## Phosphosite changes in mouse Ba/F3 cells expressing kinase-domain FLT3-ITD after 1.5 h of quizartinib

Ba/F3 is an interleukin-3-dependent mouse pro-B cell line. These cells were engineered to express FLT3 carrying an internal tandem duplication (ITD) inside the first tyrosine kinase domain, an insertion site linked to poor response to FLT3 inhibitors. They were exposed briefly to the FLT3 inhibitor quizartinib and compared with untreated cells.

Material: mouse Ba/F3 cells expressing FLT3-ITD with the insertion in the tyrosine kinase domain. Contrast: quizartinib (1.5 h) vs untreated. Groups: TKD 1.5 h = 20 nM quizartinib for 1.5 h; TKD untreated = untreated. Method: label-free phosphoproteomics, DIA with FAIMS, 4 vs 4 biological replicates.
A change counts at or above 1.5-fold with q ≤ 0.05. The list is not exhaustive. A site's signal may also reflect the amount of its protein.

Of 9343 phosphorylation sites compared, 2 were higher and 8 lower in “TKD 1.5 h” than in “TKD untreated”.

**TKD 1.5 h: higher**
* Psip1 T271 [Q99JF8]: 51×, 4/4 agree
* Srrm2 S1533 [Q8BTI8]: 2.5×, 3/3 agree

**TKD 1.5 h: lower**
* Iws1 S307 [Q8C1D8]: 16×, 2/2 agree
* Cast S303 [P51125]: 6.6×, 3/3 agree
* Rps6kb2 S423 [Q9Z1M4]: 5.7×, 4/4 agree
* Plekhg3 S1136 [Q4VAC9]: 5.6×, 4/4 agree
* Plekhg3 S1141 [Q4VAC9]: 5.5×, 4/4 agree
* Wbp11 S600 [Q923D5]: 3×, 4/4 agree
* Secisbp2 S229 [Q3U1C4]: 2.4×, 4/4 agree
* Cabin1 T2121 [G3X8Q1]: 2.2×, 4/4 agree

A handful of sites pass the significance test at this early time point. Lower phosphorylation of Rps6kb2 S423, an S6 kinase, is in line with dampened AKT-mTOR signalling downstream of FLT3.